**Felis catus KHSRP, K Homology domain-containing protein [A0ABI8ASL3]**

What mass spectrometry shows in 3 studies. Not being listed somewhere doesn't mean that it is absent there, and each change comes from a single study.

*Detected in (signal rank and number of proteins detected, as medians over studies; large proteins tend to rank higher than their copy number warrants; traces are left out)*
renal medulla  no. 310 of 2400 (1 study)
renal cortex  no. 470 of 2600 (1 study)
oocytes  no. 920 of 3200 (1 study)
brain  no. 860 of 1300 (1 study)